## I79_020584 – Guanine nucleotide-binding protein G(Q) subunit alpha, Cricetulus griseus

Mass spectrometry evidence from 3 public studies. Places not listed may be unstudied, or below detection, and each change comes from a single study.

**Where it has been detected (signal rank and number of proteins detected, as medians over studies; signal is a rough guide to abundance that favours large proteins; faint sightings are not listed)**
* CHO-K1GS cells | no. 1700 of 4700 (1 study)
* CHO-K1 cells | no. 2100 of 5000 (2 studies, 1800 to 2400)

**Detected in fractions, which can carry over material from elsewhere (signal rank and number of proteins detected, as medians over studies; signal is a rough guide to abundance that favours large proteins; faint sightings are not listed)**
* CHO cells, subcellular fractions pooled | no. 1300 of 4600 (1 study)